## Oryza sativa LOC_Os11g19810, PWWP domain, putative

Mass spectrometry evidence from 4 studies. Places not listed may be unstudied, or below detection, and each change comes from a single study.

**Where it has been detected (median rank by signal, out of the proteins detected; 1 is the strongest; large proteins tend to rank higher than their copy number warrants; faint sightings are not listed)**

leaf (Oryza sativa with Magnaporthe oryzae) — no. 1500 of 2300 (1 study)
leaf — no. 2900 of 5200 (4 studies, 610 to 5100)
seed — no. 3500 of 6000 (1 study)